PG 20:3_22:4

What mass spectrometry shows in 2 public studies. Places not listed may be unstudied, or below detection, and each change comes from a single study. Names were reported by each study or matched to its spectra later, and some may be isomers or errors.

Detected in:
liver (Mus musculus)  1 study
liver tumor (Mus musculus)  1 study
bone marrow-derived macrophages (Mus musculus)  1 study